**Pten Phosphatidylinositol 3,4,5-trisphosphate 3-phosphatase and dual-specificity protein phosphatase PTEN, Mus musculus**

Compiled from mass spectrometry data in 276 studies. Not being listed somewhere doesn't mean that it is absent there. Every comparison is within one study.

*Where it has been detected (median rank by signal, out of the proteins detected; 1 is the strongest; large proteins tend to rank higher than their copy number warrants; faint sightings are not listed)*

* nucleus accumbens: rank 1300 of 5400 (1 study)
* intestinal crypts: rank 1300 of 4100 (1 study)
* thalamus: rank 2100 of 8800 (1 study)
* podocytes: rank 2100 of 7400 (1 study)
* primary neurons: rank 2400 of 9200 (1 study)
* hippocampal neurons: rank 2200 of 7300 (2 studies, 1900 to 2400)
* dentate gyrus: rank 1900 of 4700 (1 study)
* naive CD4+ T cells: rank 1800 of 4200 (2 studies, 910 to 2700)
* epididymal white adipose tissue: rank 2200 of 6200 (3 studies, 1800 to 3300)
* forebrain excitatory neurons: rank 1900 of 4700 (1 study)
* 3T3-L1 adipocytes: rank 1600 of 3000 (1 study)
* olfactory bulb: rank 1700 of 3600 (3 studies, 1700 to 2200)
* inhibitory forebrain neurons: rank 1800 of 3800 (1 study)
* bone marrow neutrophils: rank 1900 of 4200 (1 study)
* striatum: rank 2500 of 7200 (4 studies, 2200 to 3500)
* lung neutrophils: rank 1900 of 4200 (1 study)
* ovary: rank 2300 of 5900 (1 study)
* frontal cortex: rank 2200 of 5400 (2 studies, 2100 to 2300)
* hypothalamus: rank 2400 of 6200 (6 studies, 1500 to 2800)
* sciatic nerve: rank 2600 of 6700 (4 studies, 1600 to 3000)
* tenocytes: rank 2500 of 6200 (1 study)
* cultured hippocampal neurons: rank 2100 of 4400 (1 study)
* brainstem: rank 1800 of 3300 (1 study)
* dorsal root ganglion: rank 2800 of 7900 (3 studies, 1700 to 3200)
* hippocampus: rank 2200 of 4800 (25 studies, middle half 1900 to 2600)
* cerebral cortex: rank 2500 of 6300 (11 studies, middle half 1700 to 2800)
* cortical neurons: rank 2400 of 5800 (6 studies, 1200 to 3300)
* spinal cord stem cell cultures: rank 2800 of 7700 (1 study)
* cortico-hippocampal neurons: rank 2000 of 3800 (1 study)
* subcutaneous adipose tissue: rank 3000 of 8700 (1 study)
* peripheral nerve: rank 1800 of 2900 (1 study)
* spinal cord: rank 2500 of 5400 (2 studies, 2000 to 2900)
* cortex: rank 2200 of 4200 (1 study)
* brain: rank 2600 of 5700 (32 studies, middle half 2000 to 3000)
* visceral adipose tissue: rank 3200 of 8700 (1 study)
* glomerulus: rank 3000 of 7400 (2 studies, 1900 to 4100)
* synovial fluid cells: rank 2000 of 3100 (1 study)
* prefrontal cortex: rank 2700 of 5600 (4 studies, 2200 to 3000)
* thymus: rank 3200 of 7900 (2 studies, 3100 to 3400)
* spinal cord macrophages: rank 3300 of 8400 (1 study)
* microglia: rank 3000 of 6700 (6 studies, 2600 to 3300)
* cerebellum: rank 3000 of 6300 (6 studies, 380 to 3400)
* glomeruli: rank 3700 of 9700 (1 study)
* kidney glomerulus: rank 3600 of 8800 (1 study)
* cortical neurons (Mus musculus with West Nile virus): rank 2700 of 4800 (1 study)
* neural stem cells: rank 3100 of 6000 (2 studies, 1900 to 4200)
* retina: rank 3100 of 6100 (5 studies, 1500 to 3600)
* fibroblasts: rank 3500 of 7900 (1 study)
* mini-oocytes: rank 3100 of 6000 (1 study)
* hematopoietic progenitor cells: rank 3200 of 6600 (1 study)
* corpus callosum: rank 2900 of 5100 (2 studies, 1900 to 3900)
* brown adipose tissue: rank 3200 of 6300 (2 studies, 2100 to 4300)
* neocortex: rank 2900 of 5100 (1 study)
* muscle stem cells: rank 3100 of 5900 (2 studies, 2200 to 4000)
* hippocampal graft (Homo sapiens with Mus musculus): rank 3600 of 7600 (1 study)
* Hoxb8-derived neutrophils: rank 2600 of 3900 (1 study)
* cultured microglia: rank 3400 of 7000 (1 study)
* forebrain: rank 3600 of 7600 (1 study)
* adipose tissue: rank 3400 of 6500 (1 study)
* jejunum: rank 3700 of 7600 (2 studies, 2700 to 4800)
* testis: rank 4200 of 9600 (2 studies, 4100 to 4300)
* cortical cultures (Mus musculus with Human alphaherpesvirus 1): rank 2800 of 4100 (1 study)
* NIH-3T3 cells: rank 3200 of 5500 (2 studies, 2900 to 3500)
* cortical cultures: rank 2800 of 4200 (1 study)
* heart left ventricle: rank 3100 of 5000 (1 study)
* gonadal adipose tissue: rank 3500 of 6400 (1 study)
* hepatoma cells: rank 4000 of 8600 (1 study)
* calvarial osteoblasts: rank 3000 of 4800 (1 study)
* pancreatic islets: rank 3700 of 7200 (4 studies, 3300 to 4600)
* preosteoclasts: rank 3300 of 5600 (1 study)
* neuroblastoma tumor: rank 4000 of 8200 (2 studies, 3500 to 4600)
* embryonic fibroblasts: rank 3700 of 6900 (12 studies, middle half 3400 to 4000)
* colon epithelial cells: rank 3900 of 7700 (1 study)
* thoracic aorta: rank 4000 of 7900 (1 study)
* lung: rank 3700 of 7000 (9 studies, middle half 3300 to 4500)
* blood myeloid cells: rank 3500 of 6000 (1 study)
* CD8+ T cells: rank 3700 of 6800 (5 studies, 1800 to 4700)
* small cell lung cancer cells: rank 3500 of 5700 (1 study)
* spleen: rank 4100 of 8100 (5 studies, 2300 to 5700)
* kidney: rank 4000 of 7700 (6 studies, 3000 to 5000)
* MutuDC cells: rank 3700 of 6400 (1 study)
* bone marrow: rank 4000 of 7600 (2 studies, 3800 to 4300)
* stomach: rank 4100 of 7700 (3 studies, 3900 to 4500)
* small intestine: rank 3900 of 6900 (1 study)
* Ba/F3 cells: rank 3400 of 5300 (2 studies, 3300 to 3600)
* liver: rank 3800 of 6500 (29 studies, middle half 3100 to 4200)
* Hepa 1-6 cells: rank 4200 of 7800 (1 study)
* bone marrow-derived macrophages: rank 4200 of 7800 (3 studies, 3900 to 4800)
* CD4+ T cells: rank 4100 of 7200 (4 studies, 2900 to 4500)
* activated splenocytes: rank 3500 of 5000 (1 study)
* B cells: rank 4100 of 7000 (2 studies, 3900 to 4300)
* embryonic stem cells: rank 4200 of 7200 (5 studies, 3200 to 5000)
* colon: rank 4800 of 9400 (2 studies, 4800 to 4900)
* peritoneal macrophages: rank 4100 of 6800 (1 study)
* LLC cells: rank 3700 of 5500 (1 study)
* blood progenitor cells: rank 4600 of 8300 (1 study)
* brain endothelial cells: rank 4000 of 6400 (2 studies, 3800 to 4200)
* subcutaneous white adipose tissue: rank 4000 of 6100 (3 studies, 2200 to 4100)
* cortical astrocytes: rank 4200 of 6500 (1 study)
* neural retina: rank 4100 of 6200 (2 studies, 3700 to 4400)
* C2C12 cells: rank 4400 of 7200 (1 study)
* astrocytes: rank 4300 of 6800 (2 studies, 3400 to 5200)
* B16 cells: rank 3900 of 5600 (1 study)
* gonadal white adipocytes: rank 4600 of 7600 (1 study)
* BV-2 cells: rank 4700 of 8100 (1 study)
* T cells: rank 4400 of 6800 (2 studies, 4000 to 4800)
* pluripotent stem cells: rank 4500 of 7000 (1 study)
* γδT17 cells: rank 4200 of 6100 (1 study)
* MIN6 cells: rank 5000 of 8300 (1 study)
* lung fibroblasts: rank 4600 of 7100 (1 study)
* NSC-34 cells: rank 4400 of 6300 (1 study)
* B16-F10 cells: rank 4900 of 7400 (1 study)
* IMG microglial cells: rank 5200 of 8300 (1 study)
* large intestine: rank 4900 of 7300 (1 study)
* spermatogonia: rank 4900 of 7300 (1 study)
* spermatocytes: rank 4900 of 7000 (1 study)
* pancreatic cancer cells: rank 5000 of 7100 (1 study)

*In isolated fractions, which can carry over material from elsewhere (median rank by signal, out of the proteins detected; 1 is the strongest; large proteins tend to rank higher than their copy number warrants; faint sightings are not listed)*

* cerebral cortex, cytosol: rank 1600 of 8200 (1 study)
* hippocampus, cytosol: rank 1600 of 7800 (1 study)
* bone marrow, cytoplasm: rank 2200 of 8000 (1 study)

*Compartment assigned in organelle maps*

* cytoplasm: liver

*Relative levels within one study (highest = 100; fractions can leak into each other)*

* microglia 100, cultured microglia 89, BV-2 cells 38
* brain 100, liver 50, kidney 44
* brain 100, gonadal adipose tissue 68, bone marrow 60, subcutaneous white adipose tissue 55, down to kidney 32
* dorsal root ganglion 100, sciatic nerve 51, dorsal spinal cord 38, paw skin 10
* fractions of neural stem cells: cytosol 100, whole 49, nucleus 12

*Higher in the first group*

* splenic CD23+ B cells from mice, purified and stimulated in vitro | TLR9 ligand added vs none, in wild-type B cells stimulated with anti-IgM and anti-CD40 | 1.5-fold (n=4)
* splenic CD23+ B cells from mice, purified and stimulated in vitro | TLR9 ligand added vs none, in Rock1 knockout B cells stimulated with anti-IgM and anti-CD40 | 1.6-fold (n=4)
* primary CD4+ T cells from mice transduced with a Foxk1 vector vs primary CD4+ T cells from mice transduced with an empty vector | FOXK1 overexpression vs empty vector, non-stimulated | 2.1-fold (n=4)
* primary CD4+ T cells from mice transduced with a Foxk1 vector vs primary CD4+ T cells from mice transduced with an empty vector | FOXK1 overexpression vs empty vector, both activated with CD3/CD28 for 48 h | 1.8-fold (n=4)
* mouse embryonic fibroblasts and early iPSC colonies during reprogramming with Yamanaka factors | day 3 vs day 0 of reprogramming, CYLD-deficient | 1.7-fold (n=3)
* mouse embryonic stem cells (E14TG2a) differentiated towards epiblast-like cells | 48 h of epiblast-like cell induction vs untreated | 2.3-fold (n=4)
* mouse embryonic stem cells (E14TG2a) differentiated towards epiblast-like cells | 72 h of epiblast-like cell induction vs untreated | 2.3-fold (n=4)
* epiblast-like cells differentiated for 48 h from mouse J1 embryonic stem cells vs naive mouse J1 embryonic stem cells cultured in 2i/LIF | epiblast-like cells (48 h differentiation) vs naive embryonic stem cells, both wild type | 6.1-fold (n=3)
* mouse EPP2 pancreatic cancer cells with doxycycline-induced Cas9 | Elp3 knockout vs control, both with 50 nM rapamycin | 1.8-fold (n=5)
* neutrophils differentiated from mouse Hoxb8 cells for 4 days vs mouse Hoxb8 cell-derived progenitors, before differentiation | day 4 neutrophils vs day 0 progenitors, control cells | 2.4-fold (n=3)
* cultured mouse keratinocytes co-cultured with dermal fibroblasts | Foxn1 overexpression vs GFP control, both in normoxia | 1.5-fold
* kidney of adult mice | unilateral ureteral obstruction vs sham operation | quantified only in UUO (n=5)
* mouse kidney medullary (KM) cells | ethanol vs untreated, in wild-type cells | quantified only in WT EtOH (n=3)
* mouse kidney medullary (KM) cells | ethanol vs untreated, in Bbs4 knockout cells | 2.7-fold (n=3)
* mouse macrophages in culture | Neisseria OMVs (50 µg/mL, 24 h) vs PBS | 1.6-fold (n=3)
* mouse MH22a hepatoma cells | tirapazamine-resistant subline (kept in 5 µM tirapazamine) vs parental line | 1.4-fold (n=3)
* oocyte-like cells (mini-oocytes) induced in culture from mouse embryonic stem cells vs fully grown oocytes collected from ovaries of mice | 4F mini-oocytes (day 21) vs in vivo fully grown oocytes | 2.6-fold (n=3)
* neocortex lysate of CD-1 mice | E15.5 vs E14 | 1.6-fold (n=3)

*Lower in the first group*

* splenic follicular B cells from mice, sorted and activated in culture with anti-IgM and IL-4 for 24 h | Myc knockout vs control | 1.7-fold (n=3)
* primary B cells from mouse lymph nodes | activated vs naive | 1.9-fold (n=3)
* CD19+ B cells sorted from lymph nodes of adult C57BL/6 mice | LPS and IL-4 (24 h) vs naive | 1.6-fold (n=3)
* B cells purified from lymph nodes of adult C57BL/6 mice | anti-IgM + anti-CD40 + IL-4 (40 h) vs naive | 1.7-fold (n=3)
* primary CD4+ T cells from mice transduced with an empty vector | CD3/CD28 activation for 48 h vs non-stimulated, empty vector | 1.9-fold (n=4)
* CD8+ T cells from wild-type mice | CD3/CD28 stimulation for 48 h vs not stimulated, Foxk1 knockout | 2-fold (n=4)
* EpCAM+ colonic epithelial cells sorted from distal colon of C57BL/6 mice | wild-type C. rodentium-attached cells (6 dpi) vs uninfected | 2.3-fold (n=3)
* EpCAM+ colonic epithelial cells sorted from distal colon of C57BL/6 mice | CRM12 C. rodentium-attached cells (6 dpi) vs uninfected | 2.4-fold (n=3)
* EpCAM+ colonic epithelial cells sorted from distal colon of C57BL/6 mice | C. rodentium-attached vs non-attached cells, CRM12 infection at 6 dpi | 1.7-fold (n=3)
* mouse embryonic fibroblasts and early iPSC colonies during reprogramming with Yamanaka factors | CYLD-deficient vs wild-type, day 4 of reprogramming | 1.9-fold (n=3)
* mouse E14Tg2a embryonic stem cells | epiblast-like stem cells (72 h) vs 2iL ground state | quantified only in 2iL ground state (n=3)
* mouse E14Tg2a embryonic stem cells | 2iL to serum/LIF for 1 day vs 2iL | quantified only in 2iL ground state (n=3)
* mouse E14Tg2a embryonic stem cells | 2iL to serum/LIF for 3 days vs 2iL | quantified only in 2iL ground state (n=3)
* mouse E14Tg2a embryonic stem cells | 2iL to serum/LIF for 7 days vs 2iL | quantified only in 2iL ground state (n=3)
* mouse MBEC4 brain microvascular endothelial cells | low arginine vs normal arginine medium, both with DMSO | 1.6-fold (n=3)
* matrix vesicles isolated from extracellular matrix of MC3T3-E1 mouse osteoblast cultures | day 21 vs day 7 of osteogenic differentiation | 1.3-fold (n=3)
* oocytes isolated from mouse ovaries | postnatal day 5 vs day 2 | 2.3-fold (n=6)
* sorted male germ cells from mouse testis | early pachytene vs zygotene spermatocytes | 1.5-fold (n=3)
* in vitro polarised CD4+ T cells from spleen and lymph nodes of mice | pathogenic Th2 (TSLP + anti-GITR) vs classical Th2 polarisation, in HDAC1 knockout cells | 1.4-fold (n=4)

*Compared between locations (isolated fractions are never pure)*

* Mus musculus | isolated brain endothelial cells vs full brain tissue | 2.5-fold lower (n=4)
* Mus musculus | cerebellum vs frontal cortex | 1.7-fold lower (n=8)
* Mus musculus | dorsal spinal cord vs dorsal root ganglia | 2.6-fold lower (n=6)
* Mus musculus | kidney vs brain | 2.3-fold lower (n=2)
* Mus musculus | liver vs brain | 2-fold lower (n=2)
* Mus musculus nuclear extract | lung vs liver, ZT7 | 1.6-fold higher (n=3)
* mouse neural stem cells | nucleus vs whole cell input | 3.9-fold lower (n=4)
* mouse neural stem cells | nucleus vs cytosol | 8-fold lower (n=4)

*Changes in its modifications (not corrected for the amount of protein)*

* S385 phosphorylation (O08586): mouse Ba/F3 pro-B cells expressing JAK2 | EPO vs untreated, wild-type JAK2 | 1.8-fold higher (n=4)
* S385 phosphorylation (O08586): mouse Ba/F3 pro-B cells expressing JAK2 | ruxolitinib and EPO vs EPO alone, wild-type JAK2 | 3-fold lower (n=4)
* S385 phosphorylation (O08586): ULK1/ULK2 double knockout mouse embryonic fibroblasts | HBSS starvation (1 h) vs fed DMEM, in ULK1-re-expressing cells | 1.6-fold lower (n=5)
* S385 phosphorylation (O08586): hippocampus of adult male C57BL/6N mice | pilocarpine-induced status epilepticus vs mock treatment, both 4 h after, diazepam given to both | 1.6-fold higher (n=4)
* S385 phosphorylation (O08586): hippocampus of adult male C57BL/6N mice | pilocarpine-induced status epilepticus vs mock treatment, both 24 h after, diazepam given to both | 1.9-fold higher (n=4)
* S385 phosphorylation (O08586): quiescent primary lung fibroblasts from mice, grown to confluence in culture | 32 °C vs 37 °C, both in 350 mOsm/l medium | 1.6-fold higher (n=2)